**THY-1 (Bifunctional dihydrofolate reductase-thymidylate synthase 1), Arabidopsis thaliana [Q05762]**

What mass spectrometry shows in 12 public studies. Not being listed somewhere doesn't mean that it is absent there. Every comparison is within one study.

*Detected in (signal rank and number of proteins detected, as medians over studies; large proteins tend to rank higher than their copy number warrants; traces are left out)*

- embryo	#410 of 1900 (1 study)
- root	#1800 of 6600 (5 studies, 1700 to 4300)
- seedling	#2700 of 6000 (4 studies, 2200 to 3400)
- shoot	#3000 of 6100 (2 studies, 2700 to 3400)
- leaf epidermis	#2600 of 3700 (1 study)
- leaf	#2800 of 4300 (1 study)